Equus caballus alveolar soft part sarcoma chromosome region, candidate 1 (ASPSCR1)

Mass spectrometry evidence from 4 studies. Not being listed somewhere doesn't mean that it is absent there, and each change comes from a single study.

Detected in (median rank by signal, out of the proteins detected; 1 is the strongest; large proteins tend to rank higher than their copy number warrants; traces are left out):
- right atrium  no. 1200 of 3900 (2 studies, 770 to 1700)
- left ventricle  no. 1300 of 3600 (2 studies, 930 to 1600)
- right ventricle  no. 1700 of 4600 (1 study)
- myofibroblasts  no. 1600 of 3200 (1 study)
- left atrium  no. 1700 of 3100 (3 studies, 980 to 1700)